**Adding spironolactone to dexamethasone in human MM1.S multiple myeloma cells**

MM1.S myeloma cells were treated for 24 hours with 1 µM dexamethasone plus 10 µM spironolactone, or with dexamethasone alone. The comparison isolates what blocking the mineralocorticoid receptor adds on top of glucocorticoid receptor activation. The study proposes that the two receptors interact in myeloma cells.

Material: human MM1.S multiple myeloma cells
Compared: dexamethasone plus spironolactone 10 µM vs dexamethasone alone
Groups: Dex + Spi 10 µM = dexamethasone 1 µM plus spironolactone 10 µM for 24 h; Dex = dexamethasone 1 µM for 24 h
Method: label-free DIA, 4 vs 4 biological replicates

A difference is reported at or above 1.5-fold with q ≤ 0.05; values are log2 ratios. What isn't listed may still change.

Of 5392 proteins compared, 7 were higher and 23 lower in “Dex + Spi 10 µM” than in “Dex”.

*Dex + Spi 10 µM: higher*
RGS1 (Regulator of G-protein signaling 1) | +1.4, q=0.02
COX6A1 (Cytochrome c oxidase subunit 6A1, mitochondrial) | +0.9, q=0.02
STARD7 (StAR-related lipid transfer protein 7, mitochondrial) | +0.8, q=0.02
CCNL1 (Cyclin-L1) | +0.8, q=0.04
CYP51A1 (Lanosterol 14-alpha demethylase) | +0.7, q=0.02
DHRS1 (Dehydrogenase/reductase SDR family member 1) | +0.6, q=0.02
HMCES (Abasic site processing protein HMCES) | +0.6, q=0.01

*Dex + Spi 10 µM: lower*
TFAP4 (Transcription factor AP-4) | -1.4, q=0.02
MMADHC (Cobalamin trafficking protein CblD) | -1.3, q=0.02
SDC1 (Syndecan-1) | -1.2, q=0.03
TCF3 (Transcription factor E2-alpha) | -1.1, q=0.04
GCSAM (Germinal center-associated signaling and motility protein) | -1.1, q=0.03
LENG1 (Leukocyte receptor cluster member 1) | -1.0, q=0.02
CHCHD2 (Coiled-coil-helix-coiled-coil-helix domain-containing protein 2) | -1.0, q=0.02
SCAF8 (SR-related and CTD-associated factor 8) | -1.0, q=0.02
TNFRSF17 (Tumor necrosis factor receptor superfamily member 17) | -0.9, q=0.02
ICOSLG (ICOS ligand) | -0.8, q=0.04
IGLL5 (Immunoglobulin lambda-like polypeptide 5) | -0.8, q=0.02
NPC2 (NPC intracellular cholesterol transporter 2) | -0.8, q=0.02
NOP53 (Ribosome biogenesis protein NOP53) | -0.7, q=0.02
YJU2 (Splicing factor YJU2) | -0.7, q=0.03
MGA (MAX gene-associated protein) | -0.7, q=0.03
SLC19A1 (Reduced folate transporter) | -0.7, q=0.02
AHNAK (Neuroblast differentiation-associated protein AHNAK) | -0.6, q=0.02
CD59 (CD59 glycoprotein) | -0.6, q=0.02
BCL7B (B-cell CLL/lymphoma 7 protein family member B) | -0.6, q=0.05
PDCL3 (Phosducin-like protein 3) | -0.6, q=0.03
STEEP1 (STING ER exit protein) | -0.6, q=0.03
LTV1 (Protein LTV1 homolog) | -0.6, q=0.02
COX17 (Cytochrome c oxidase copper chaperone) | -0.6, q=0.02

The MYC-regulated transcription factor TFAP4 and the B-lineage factor TCF3 fall, along with TNFRSF17 (BCMA) and syndecan-1 (CD138). The oxidative-phosphorylation subunit COX6A1 and the signalling regulator RGS1 rise. These shifts appear mainly in the combination with 10 µM spironolactone; neither spironolactone alone nor the 1 µM combination reproduced much of the pattern.